**tnt-4 TropoNin T, Caenorhabditis elegans**

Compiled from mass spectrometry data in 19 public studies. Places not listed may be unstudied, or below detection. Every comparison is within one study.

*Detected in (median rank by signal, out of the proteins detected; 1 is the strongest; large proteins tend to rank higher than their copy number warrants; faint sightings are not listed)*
* young adult — no. 750 of 5200 (2 studies, 630 to 860)
* whole animal — no. 1200 of 5000 (3 studies, 1000 to 2100)
* whole organism — no. 1100 of 3800 (7 studies, 330 to 2000)
* whole body — no. 1300 of 5100 (4 studies, 740 to 2100)
* L4 larva — no. 790 of 1700 (1 study)

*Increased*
* adult day 5 vs adult day 1, in single whole adult Caenorhabditis elegans worms: quantified only in Day 5 (n=11)
* UV-B (60 mJ/cm2, 6 h) vs mock treatment, in whole L1 larvae of Caenorhabditis elegans (wild type N2): 1.6× (n=5)
* UV-B (60 mJ/cm2, 6 h) vs mock treatment, in whole L1 larvae of Caenorhabditis elegans lin-52(n771) mutants: 1.5× (n=5)
* added Sip1 vs no added chaperone, in soluble fraction of lysate from non-synchronized hsp-17 deletion Caenorhabditis elegans heated at 37 °C: 1.5× (n=4)
* tif-1A RNAi vs control RNAi at adult day 12, in whole adult Caenorhabditis elegans worms fed E. coli HT115: 1.7× (n=5)
* 200 µg/mL silica nanoparticles vs water mock control, in whole 4-day-old adult Caenorhabditis elegans EG1285 unc-47p::GFP GABAergic reporter worms: 2.6× (n=6)

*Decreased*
* day 15 vs day 1 of adulthood, wild type, in whole adult C. elegans worms: 2× (n=4)